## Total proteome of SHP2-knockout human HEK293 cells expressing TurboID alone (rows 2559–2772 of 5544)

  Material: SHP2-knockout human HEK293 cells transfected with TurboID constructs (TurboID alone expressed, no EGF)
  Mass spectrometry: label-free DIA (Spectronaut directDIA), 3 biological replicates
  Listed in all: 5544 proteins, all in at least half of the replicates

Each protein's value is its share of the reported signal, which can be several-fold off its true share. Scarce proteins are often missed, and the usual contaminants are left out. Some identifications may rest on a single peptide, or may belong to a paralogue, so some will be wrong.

gene,name,share (ppm)
PSPH,Phosphoserine phosphatase,45
SLC25A12,"Electrogenic aspartate/glutamate antiporter SLC25A12, mitochondrial",45
ERC1,ELKS/Rab6-interacting/CAST family member 1,45
GALE,UDP-glucose 4-epimerase,45
TAP1,Antigen peptide transporter 1,45
SLC25A20,Mitochondrial carnitine/acylcarnitine carrier protein,45
GUK1,Guanylate kinase,45
MELTF,Melanotransferrin,45
CCDC51,Mitochondrial potassium channel,45
UBQLN1,Ubiquilin-1,45
NFYA,Nuclear transcription factor Y subunit alpha,45
DNAJC2,DnaJ homolog subfamily C member 2,45
WDR48,WD repeat-containing protein 48,45
ATPAF2,ATP synthase mitochondrial F1 complex assembly factor 2,45
XAB2,Pre-mRNA-splicing factor SYF1,44
SPG7,Mitochondrial inner membrane m-AAA protease component paraplegin,44
THOC2,THO complex subunit 2,44
GFM2,"Ribosome-releasing factor 2, mitochondrial",44
COX7C,"Cytochrome c oxidase subunit 7C, mitochondrial",44
ELOVL1,Very long chain fatty acid elongase 1,44
IMPA1,Inositol monophosphatase 1,44
MYH14,Myosin-14,44
SPNS1,Protein spinster homolog 1,44
NUP62,Nuclear pore glycoprotein p62,44
PDPR,"Pyruvate dehydrogenase phosphatase regulatory subunit, mitochondrial",44
PARD3,Partitioning defective 3 homolog,44
STK4,Serine/threonine-protein kinase 4,44
PAWR,PRKC apoptosis WT1 regulator protein,44
TAB1,TGF-beta-activated kinase 1 and MAP3K7-binding protein 1,44
PRKAG1,5'-AMP-activated protein kinase subunit gamma-1,44
VARS2,"\Valine--tRNA ligase, mitochondrial",44
AP3M2,AP-3 complex subunit mu-2,44
DCUN1D5,DCN1-like protein 5,44
APOL2,Apolipoprotein L2,44
LYRM4,LYR motif-containing protein 4,44
GIT1,ARF GTPase-activating protein GIT1,44
CNPY3,Protein canopy homolog 3,44
UCK2,Uridine-cytidine kinase 2,44
ACSL4,Long-chain-fatty-acid--CoA ligase 4,44
ORMDL3,ORM1-like protein 3,44
NOL6,Nucleolar protein 6,44
ANKRD17,Ankyrin repeat domain-containing protein 17,44
ACTR10,Actin-related protein 10,44
CTDP1,RNA polymerase II subunit A C-terminal domain phosphatase,44
STAT1,Signal transducer and activator of transcription 1-alpha/beta,43
CYB5A,Cytochrome b5,43
MAOB,Amine oxidase [flavin-containing] B,43
MAX,Protein max,43
COX7B,"Cytochrome c oxidase subunit 7B, mitochondrial",43
NUBP2,Cytosolic Fe-S cluster assembly factor NUBP2,43
SUPT4H1,Transcription elongation factor SPT4,43
CHMP6,Charged multivesicular body protein 6,43
CWF19L1,CWF19-like protein 1,43
ACAD11,Acyl-CoA dehydrogenase family member 11,43
TOMM20,Mitochondrial import receptor subunit TOM20 homolog,43
GCAT,"2-amino-3-ketobutyrate coenzyme A ligase, mitochondrial",43
ZC3H4,Zinc finger CCCH domain-containing protein 4,43
RABEP1,Rab GTPase-binding effector protein 1,43
ABRAXAS2,BRISC complex subunit Abraxas 2,43
DNAJC21,DnaJ homolog subfamily C member 21,43
CDK12,Cyclin-dependent kinase 12,43
PRPSAP1,Phosphoribosyl pyrophosphate synthase-associated protein 1,43
HAX1,HCLS1-associated protein X-1,43
CYP2S1,Cytochrome P450 2S1,43
SFXN3,Sideroflexin-3,42
EED,Polycomb protein EED,42
CCDC134,Coiled-coil domain-containing protein 134,42
COMTD1,Catechol O-methyltransferase domain-containing protein 1,42
RNASEH2C,Ribonuclease H2 subunit C,42
LEO1,RNA polymerase-associated protein LEO1,42
CTSB,Cathepsin B,42
SDF2,Stromal cell-derived factor 2,42
UBL5,Ubiquitin-like protein 5,42
HIGD1A,"HIG1 domain family member 1A, mitochondrial",42
METTL1,tRNA (guanine-N(7)-)-methyltransferase,42
TMEM41B,Transmembrane protein 41B,42
NIPSNAP3A,Protein NipSnap homolog 3A,42
LSM4,U6 snRNA-associated Sm-like protein LSm4,42
PURB,Transcriptional regulator protein Pur-beta,42
SEL1L,Protein sel-1 homolog 1,42
MSI2,RNA-binding protein Musashi homolog 2,42
GOLPH3,Golgi phosphoprotein 3,41
GFUS,GDP-L-fucose synthase,41
NOM1,Nucleolar MIF4G domain-containing protein 1,41
CSNK1A1,Casein kinase I isoform alpha,41
RHEB,GTP-binding protein Rheb,41
PPID,Peptidyl-prolyl cis-trans isomerase D,41
EPS15L1,Epidermal growth factor receptor substrate 15-like 1,41
PRKAB1,5'-AMP-activated protein kinase subunit beta-1,41
SMAD3,Mothers against decapentaplegic homolog 3,41
VAV2,Guanine nucleotide exchange factor VAV2,41
EHMT1,Histone-lysine N-methyltransferase EHMT1,41
QTRT1,Queuine tRNA-ribosyltransferase catalytic subunit 1,41
TMOD3,Tropomodulin-3,40
DCUN1D1,DCN1-like protein 1,40
DAXX,Death domain-associated protein 6,40
AGTRAP,Type-1 angiotensin II receptor-associated protein,40
CDV3,Protein CDV3 homolog,40
ATP5MJ,"ATP synthase F(0) complex subunit j, mitochondrial",40
USP11,Ubiquitin carboxyl-terminal hydrolase 11,40
RAC2,Ras-related C3 botulinum toxin substrate 2,40
NT5DC3,5'-nucleotidase domain-containing protein 3,40
LARP4,La-related protein 4,40
CAB39,Calcium-binding protein 39,40
AGAP3,"Arf-GAP with GTPase, ANK repeat and PH domain-containing protein 3",40
TARS3,"Threonine--tRNA ligase 2, cytoplasmic",39
LPCAT2,Lysophosphatidylcholine acyltransferase 2,39
ASRGL1,Isoaspartyl peptidase/L-asparaginase,39
CASK,Peripheral plasma membrane protein CASK,39
UNK,RING finger protein unkempt homolog,39
NT5DC1,5'-nucleotidase domain-containing protein 1,39
EMG1,Ribosomal RNA small subunit methyltransferase NEP1,39
ITPR2,"Inositol 1,4,5-trisphosphate-gated calcium channel ITPR2",39
PTP4A2,Protein tyrosine phosphatase type IVA 2,39
RPRD2,Regulation of nuclear pre-mRNA domain-containing protein 2,39
MKKS,Alternative protein MKKS,39
NCBP2,Nuclear cap-binding protein subunit 2,39
SRXN1,Sulfiredoxin-1,39
NCBP3,Nuclear cap-binding protein subunit 3,39
ANK3,Ankyrin-3,38
GPD1L,Glycerol-3-phosphate dehydrogenase 1-like protein,38
CMTR1,Cap-specific mRNA (nucleoside-2'-O-)-methyltransferase 1,38
BCKDK,Branched-chain alpha-ketoacid dehydrogenase kinase,38
OSBPL9,Oxysterol-binding protein-related protein 9,38
SFT2D2,Vesicle transport protein SFT2B,38
C6orf120,UPF0669 protein C6orf120,38
CRLF3,Cytokine receptor-like factor 3,38
SEPTIN10,Septin-10,38
SNAP23,Synaptosomal-associated protein 23,38
VPS45,Vacuolar protein sorting-associated protein 45,38
LDAH,Lipid droplet-associated hydrolase,38
GLB1,Beta-galactosidase,38
COIL,Coilin,38
ATG4B,Cysteine protease ATG4B,38
MTF2,Metal-response element-binding transcription factor 2,38
RAP1A,Ras-related protein Rap-1A,38
SLC25A15,Mitochondrial ornithine transporter 1,38
TOE1,Target of EGR1 protein 1,38
KLC4,Kinesin light chain 4,38
CNOT10,CCR4-NOT transcription complex subunit 10,37
HARS2,"Histidine--tRNA ligase, mitochondrial",37
NECAP2,Adaptin ear-binding coat-associated protein 2,37
RHOT1,Mitochondrial Rho GTPase 1,37
SCAF1,"Splicing factor, arginine/serine-rich 19",37
CLNS1A,Methylosome subunit pICln,37
NPM3,Nucleoplasmin-3,37
TFIP11,Tuftelin-interacting protein 11,37
TP53RK,EKC/KEOPS complex subunit TP53RK,37
PDCL3,Phosducin-like protein 3,37
LGALS3BP,Galectin-3-binding protein,37
PLCB3,"1-phosphatidylinositol 4,5-bisphosphate phosphodiesterase beta-3",37
NUCKS1,Nuclear ubiquitous casein and cyclin-dependent kinase substrate 1,37
PTRHD1,Putative peptidyl-tRNA hydrolase PTRHD1,37
PAK4,Serine/threonine-protein kinase PAK 4,37
PPOX,Protoporphyrinogen oxidase,37
MYL6,Myosin light polypeptide 6,37
EXOC7,Exocyst complex component 7,37
PITPNA,Phosphatidylinositol transfer protein alpha isoform,36
TMEM63B,Mechanosensitive cation channel TMEM63B,36
MDN1,Midasin,36
EIPR1,EARP and GARP complex-interacting protein 1,36
OCRL,Inositol polyphosphate 5-phosphatase OCRL,36
RSRC2,Arginine/serine-rich coiled-coil protein 2,36
RAI14,Ankycorbin,36
OSBPL11,Oxysterol-binding protein-related protein 11,36
YY1,Transcriptional repressor protein YY1,36
PPM1A,Protein phosphatase 1A,36
POGLUT2,Protein O-glucosyltransferase 2,36
EPHA6,Ephrin type-A receptor 6,35
PALLD,Palladin,35
SLFN11,Schlafen family member 11,35
RABL3,Rab-like protein 3,35
SREK1,Splicing regulatory glutamine/lysine-rich protein 1,35
PPP2CB,Serine/threonine-protein phosphatase 2A catalytic subunit beta isoform,35
GORASP2,Golgi reassembly-stacking protein 2,35
FBLN1,Fibulin-1,35
COG4,Conserved oligomeric Golgi complex subunit 4,35
PDXP,Chronophin,35
MT-ND1,NADH-ubiquinone oxidoreductase chain 1,35
TMEM165,Putative divalent cation/proton antiporter TMEM165,35
PSME3IP1,PSME3-interacting protein,35
TAPBP,Tapasin,35
NOP16,Nucleolar protein 16,35
FAM169A,Soluble lamin-associated protein of 75 kDa,35
ZCCHC8,Zinc finger CCHC domain-containing protein 8,35
UTP14A,U3 small nucleolar RNA-associated protein 14 homolog A,35
CDC6,Cell division control protein 6 homolog,35
MYO1C,Unconventional myosin-Ic,35
TMEM87A,Transmembrane protein 87A,35
MRPL42,Large ribosomal subunit protein mL42,35
PNKP,Bifunctional polynucleotide phosphatase/kinase,34
TSPAN6,Tetraspanin-6,34
CHCHD1,Small ribosomal subunit protein mS37,34
NPTN,Neuroplastin,34
UBFD1,Ubiquitin domain-containing protein UBFD1,34
TRAPPC3,Trafficking protein particle complex subunit 3,34
HPCAL1,Hippocalcin-like protein 1,34
CRTAP,Cartilage-associated protein,34
ACOT1,Acyl-coenzyme A thioesterase 1,34
BAIAP2,BAR/IMD domain-containing adapter protein 2,34
ZYX,Zyxin,34
PARVA,Alpha-parvin,34
MARCHF5,E3 ubiquitin-protein ligase MARCHF5,34
ADA,Adenosine deaminase,34
HEATR1,HEAT repeat-containing protein 1,34
STXBP1,Syntaxin-binding protein 1,33
ALCAM,CD166 antigen,33
SUN1,SUN domain-containing protein 1,33
ARMT1,Damage-control phosphatase ARMT1,33
MAD2L1,Mitotic spindle assembly checkpoint protein MAD2A,33
WDR3,WD repeat-containing protein 3,33
LAMTOR2,Ragulator complex protein LAMTOR2,33
PCCB,"Propionyl-CoA carboxylase beta chain, mitochondrial",33
ARL6IP4,ADP-ribosylation factor-like protein 6-interacting protein 4,33